## Mitogen-activated protein kinase kinase kinase 4 (MAP3K4) in Homo sapiens [Q9Y6R4] (entries 1 to 167 of 334)

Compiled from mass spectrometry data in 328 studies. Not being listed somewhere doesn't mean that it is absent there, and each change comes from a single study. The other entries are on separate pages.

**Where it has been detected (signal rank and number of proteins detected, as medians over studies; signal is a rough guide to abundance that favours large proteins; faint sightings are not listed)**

- RC-K8 cells: no. 840 of 7800 (1 study)
- THP-1 macrophages (Homo sapiens with Vaccinia virus): no. 940 of 7200 (1 study)
- KM12L4a cells: no. 880 of 5600 (1 study)
- OE19 cells: no. 680 of 3200 (1 study)
- myotubes: no. 880 of 4800 (1 study)
- AML cells: no. 1300 of 6200 (2 studies, 980 to 1600)
- pelvis bone marrow: no. 1400 of 5500 (1 study)
- embryoid bodies: no. 1700 of 7200 (1 study)
- iPSC-derived midbrain progenitor cells: no. 1700 of 6700 (1 study)
- NALM-6 cells: no. 1900 of 8100 (1 study)
- organotypic epidermis: no. 1900 of 6700 (1 study)
- D283 Med cells: no. 2300 of 9600 (1 study)
- U937 cells: no. 2000 of 6400 (3 studies, 2000 to 3000)
- OV81.2 cells: no. 2100 of 7200 (1 study)
- JJN-3 cells: no. 2300 of 8400 (1 study)
- osteosarcoma cells: no. 2200 of 7100 (1 study)
- U251 cells: no. 2100 of 6600 (2 studies, 1900 to 2400)
- ReN-derived astrocytes: no. 1300 of 2300 (1 study)
- vertebra bone marrow: no. 2000 of 5400 (1 study)
- giant cell tumor of bone cells: no. 2300 of 7000 (1 study)
- SaOS-2 cells: no. 2300 of 7000 (1 study)
- NCI-H929 cells: no. 2600 of 8500 (1 study)
- foreskin fibroblasts: no. 2400 of 7200 (1 study)
- KBM-7 cells: no. 2500 of 7500 (1 study)
- sperm: no. 2400 of 6800 (2 studies, 1700 to 3000)
- bone marrow mesenchymal stem cells: no. 2400 of 7100 (1 study)
- renal proximal tubular epithelial cells (Homo sapiens with BK polyomavirus): no. 2600 of 7500 (1 study)
- kidney tubular epithelial cells: no. 2800 of 9200 (1 study)
- renal proximal tubular epithelial cells: no. 2600 of 7500 (1 study)
- OV231 cells: no. 2500 of 7200 (1 study)
- LP-1 cells: no. 2700 of 8100 (1 study)
- iPSC-derived astrocytes (Homo sapiens with JC polyomavirus): no. 2700 of 7600 (1 study)
- OPM-2 cells: no. 2800 of 8100 (1 study)
- DAOY cells: no. 2600 of 7000 (1 study)
- soleus muscle: no. 2400 of 5800 (1 study)
- THP-1 cells: no. 2500 of 6100 (8 studies, middle half 2300 to 2900)
- osteoblasts: no. 2700 of 7100 (1 study)
- 1321N1 cells: no. 3400 of 11000 (1 study)
- GSC456 glioblastoma stem cells: no. 2700 of 7000 (1 study)
- SK-BR-3 cells: no. 2500 of 5700 (2 studies, 1900 to 3100)
- HL-60 cells: no. 2600 of 5900 (1 study)
- Merkel cell carcinoma xenograft tumor (Homo sapiens with Mus musculus): no. 3500 of 11000 (1 study)
- MRC-5 cells: no. 2000 of 3500 (1 study)
- mesenchymal stem cells: no. 2800 of 6900 (2 studies, 1600 to 4100)
- skull bone marrow: no. 2300 of 4300 (1 study)
- KM12 cells: no. 2800 of 6700 (1 study)
- A549 cells (Homo sapiens with Influenza A virus): no. 3000 of 7300 (2 studies, 2600 to 3300)
- iPSC-derived astrocytes: no. 2900 of 6900 (2 studies, 2400 to 3400)
- MEG-01 cells: no. 3000 of 7400 (1 study)
- brain: no. 2800 of 6300 (1 study)
- U2OS cells: no. 3000 of 7500 (8 studies, middle half 2600 to 4000)
- frontal cortex: no. 2600 of 5300 (2 studies, 1500 to 3600)
- K562 cells: no. 2800 of 6200 (20 studies, middle half 2100 to 3400)
- 1BR3-hTERT cells: no. 3000 of 7400 (1 study)
- HFFF-TERT fibroblasts (Homo sapiens with Human betaherpesvirus 5): no. 3100 of 7800 (1 study)
- blastocyst: no. 2700 of 5800 (1 study)
- lymphoma cell lines: no. 3500 of 9100 (1 study)
- melanoma cells: no. 3100 of 7400 (1 study)
- T-ALL cells: no. 3200 of 7500 (1 study)
- urothelial cells: no. 3200 of 7500 (1 study)
- germinal vesicle oocytes: no. 2900 of 6000 (1 study)
- U1 cells (Homo sapiens with Human immunodeficiency virus 1): no. 3000 of 6400 (1 study)
- embryonic stem cells: no. 3500 of 9000 (3 studies, 2000 to 4100)
- CHME3 cells: no. 2300 of 3800 (1 study)
- OCI-Ly1 cells: no. 3300 of 7900 (1 study)
- HT-1080 cells: no. 3500 of 8500 (2 studies, 3300 to 3700)
- urothelial cells (Homo sapiens with BK polyomavirus): no. 3300 of 7500 (1 study)
- NIH:OVCAR-3 cells: no. 2700 of 4900 (1 study)
- HEK293T cells: no. 3300 of 7400 (12 studies, middle half 3200 to 3900)
- induced pluripotent stem cells: no. 3400 of 7800 (12 studies, middle half 2900 to 4900)
- OVCAR-3 cells: no. 3600 of 8700 (2 studies, 2700 to 4400)
- TEX cells: no. 3200 of 6800 (1 study)
- placenta barrier model: no. 3200 of 7000 (1 study)
- A375 cells: no. 3300 of 7400 (4 studies, 1100 to 5100)
- HAP1 cells: no. 3300 of 7100 (4 studies, 2200 to 4700)
- cultured breast cell line: no. 3200 of 6900 (1 study)
- CaOV3 cells: no. 2800 of 5000 (1 study)
- H460 cells: no. 3200 of 6500 (1 study)
- glioma stem cells: no. 3600 of 8500 (2 studies, 2400 to 4900)
- MDA-MB-231 cells: no. 3200 of 6600 (7 studies, 2100 to 6300)
- H441 cells: no. 3500 of 7700 (2 studies, 3300 to 3700)
- T47D cells: no. 3000 of 5700 (2 studies, 2900 to 3200)
- brain microvascular endothelial cells: no. 3200 of 6300 (2 studies, 1800 to 4600)
- low-grade serous ovarian cancer cells: no. 2300 of 3400 (1 study)
- MOLM-13 cells: no. 3300 of 6600 (2 studies, 2700 to 3900)
- SNU-C5 cells (Homo sapiens with Escherichia coli): no. 3900 of 9100 (1 study)
- pelvis: no. 3000 of 5400 (1 study)
- MDA-MB-231-LM2 cells: no. 3100 of 5600 (1 study)
- testis: no. 3100 of 5700 (1 study)
- SK-MEL-28 cells: no. 4300 of 11000 (1 study)
- SK-OV-3 cells: no. 2900 of 4900 (1 study)
- THP-1 macrophages: no. 2900 of 4900 (5 studies, 950 to 3400)
- SNU-C5 cells: no. 3700 of 8000 (1 study)
- prostate cancer cells: no. 4100 of 9600 (1 study)
- LM2 cells: no. 3600 of 7400 (1 study)
- HK-2 cells (Homo sapiens with Severe acute respiratory syndrome coronavirus 2): no. 2800 of 4300 (1 study)
- pluripotent stem cells: no. 3200 of 5600 (1 study)
- A549 cells (Homo sapiens with Influenza B virus): no. 3100 of 5300 (1 study)
- 22Rv1 cells: no. 3700 of 7300 (1 study)
- ES-2 cells: no. 3000 of 4800 (1 study)
- breast tumor: no. 2800 of 4100 (1 study)
- hTERT RPE-1 cells: no. 3800 of 7800 (2 studies, 3100 to 4500)
- HaCaT cells: no. 4000 of 8400 (3 studies, 3500 to 4900)
- iPSC-derived neurons: no. 3400 of 6200 (2 studies, 1100 to 5800)
- lung tumor: no. 3500 of 6600 (2 studies, 3300 to 3800)
- skin: no. 3200 of 5400 (1 study)
- iPSC-derived microglia: no. 3500 of 6500 (1 study)
- IGROV1 cells: no. 3200 of 5200 (1 study)
- iPSC-derived macrophages: no. 4200 of 9100 (1 study)
- LS180 cells: no. 4600 of 11000 (1 study)
- HFFF2 cells (Homo sapiens with Human betaherpesvirus 5): no. 3600 of 6800 (1 study)
- SW620 cells: no. 3600 of 6700 (2 studies, 2600 to 4700)
- mesangial cells: no. 3700 of 6800 (1 study)
- peripheral blood leukemia cells: no. 3300 of 5500 (1 study)
- blood neutrophils: no. 3200 of 5000 (1 study)
- colorectal cancer organoids: no. 3600 of 6300 (2 studies, 2900 to 4200)
- T-REx-293 cells: no. 4200 of 8900 (1 study)
- prefrontal cortex: no. 4200 of 8500 (1 study)
- T cells: no. 3200 of 5100 (1 study)
- glioblastoma cells: no. 4200 of 8700 (2 studies, 4100 to 4300)
- KURAMOCHI cells: no. 3200 of 5100 (1 study)
- Jurkat cells: no. 3700 of 6500 (9 studies, middle half 3400 to 4200)
- HaCaT cells (Homo sapiens with Human alphaherpesvirus 1): no. 3500 of 5800 (1 study)
- HEK293 cells: no. 3900 of 7200 (19 studies, middle half 2600 to 4200)
- iPSC-derived cardiomyocytes: no. 4300 of 8800 (2 studies, 4200 to 4300)
- MDA-MB-468 cells: no. 4100 of 8200 (2 studies, 2700 to 5600)
- NCI-H1568 cells: no. 3900 of 7200 (1 study)
- HFFF2 cells: no. 3800 of 6700 (1 study)
- Calu-3 cells (Homo sapiens with Severe acute respiratory syndrome coronavirus 2): no. 4000 of 7400 (1 study)
- cardiac organoids: no. 3800 of 6600 (1 study)
- midbrain organoids: no. 3700 of 6300 (1 study)
- HT-29 cells: no. 4300 of 8300 (4 studies, 2500 to 5100)
- SH-SY5Y cells: no. 4500 of 9000 (6 studies, 4100 to 5800)
- neural progenitor cells: no. 4100 of 7500 (2 studies, 3300 to 4900)
- MCF7 cells: no. 3900 of 6900 (6 studies, 2300 to 5000)
- MIA PaCa-2 cells: no. 3900 of 6900 (4 studies, 2900 to 4500)
- skull: no. 3400 of 5100 (1 study)
- THP-1 cells (Homo sapiens with Semliki Forest virus): no. 3300 of 4900 (1 study)
- cervical squamous cell carcinoma cells: no. 3800 of 6300 (1 study)
- synovial membrane: no. 4000 of 7000 (1 study)
- endothelial colony forming cells: no. 4300 of 8300 (1 study)
- KM12SM cells: no. 3900 of 6700 (1 study)
- PC-3 cells: no. 4100 of 7500 (5 studies, 3700 to 4500)
- induced neurons: no. 4200 of 7600 (3 studies, 2000 to 5000)
- BT-474 cells: no. 4200 of 7700 (2 studies, 3000 to 5400)
- RKO cells: no. 4100 of 7200 (2 studies, 3100 to 5000)
- iPSC-derived cardiac cells: no. 4000 of 6800 (1 study)
- HMy2.C1R cells: no. 4200 of 7700 (1 study)
- HEK293T cells (Homo sapiens with Severe acute respiratory syndrome coronavirus 2): no. 3500 of 5200 (1 study)
- SCaBER cells: no. 3600 of 5400 (1 study)
- KM12C cells: no. 4000 of 6800 (1 study)
- PEO1 cells: no. 3900 of 6300 (1 study)
- A673 cells: no. 3900 of 6300 (1 study)
- HepG2 cells: no. 4400 of 8000 (8 studies, middle half 3800 to 4800)
- pancreatic islets: no. 4100 of 6900 (1 study)
- A2780 cells: no. 3900 of 6300 (2 studies, 3100 to 4700)
- MCF10A cells: no. 4200 of 7300 (4 studies, 2100 to 4900)
- IMR-90 cells: no. 4300 of 7500 (1 study)
- Ewing sarcoma xenograft tumors (Homo sapiens with Mus musculus): no. 3700 of 5600 (1 study)
- PANC-1 cells: no. 4200 of 7200 (4 studies, 2400 to 5500)
- peripheral blood mononuclear cells: no. 3900 of 5900 (3 studies, 3100 to 4000)
- PNT1A cells: no. 3700 of 5300 (1 study)
- MFM223 and MDA-MB-231 cells: no. 4200 of 6900 (1 study)
- SUM159PT cells: no. 4000 of 6400 (3 studies, 2500 to 4300)
- JHOC-5 cells: no. 4200 of 6900 (2 studies, 3400 to 5000)
- GAMG cells: no. 4200 of 7000 (2 studies, 4100 to 4400)
- naive T cells: no. 3700 of 5400 (1 study)